## MDM1 Structural protein MDM1, Saccharomyces cerevisiae [Q01846]

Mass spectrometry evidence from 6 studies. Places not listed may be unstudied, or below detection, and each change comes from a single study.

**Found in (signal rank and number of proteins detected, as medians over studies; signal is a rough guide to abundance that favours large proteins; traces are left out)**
* cultured cells — no. 2300 of 3700 (2 studies)

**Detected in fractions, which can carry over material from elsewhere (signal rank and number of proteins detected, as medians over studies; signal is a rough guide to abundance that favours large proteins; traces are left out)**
* cultured cells, vacuolar membrane — no. 520 of 2600 (1 study)
* cultured cells, ER membranes, Rtn1 immunoisolation — no. 670 of 2300 (1 study)

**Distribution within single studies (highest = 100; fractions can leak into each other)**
* fractions of cultured cells: ER membranes, Rtn1 immunoisolation 100, carbonate-washed membranes 21, crude membranes 9, whole 5

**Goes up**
* Saccharomyces cerevisiae BY4741 cells; 2 h glycerol at 37°C vs glucose, wild type: 1.5-fold (n=4)

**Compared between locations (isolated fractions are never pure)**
* Saccharomyces cerevisiae cells expressing Elo3 bait grown in SCD complete medium; Elo3-isolated ER membranes vs whole cell lysate: 13-fold higher (n=3)
* Saccharomyces cerevisiae cells expressing Rtn1 bait grown in SCD complete medium; Rtn1-isolated ER membranes vs whole cell lysate: 11-fold higher (n=3)

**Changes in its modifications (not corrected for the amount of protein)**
* S670 phosphorylation (Q01846): Saccharomyces cerevisiae wild-type cells grown in synthetic dextrose complete medium; nitrogen starvation vs exponential growth, wild type: 1.5-fold higher (n=6)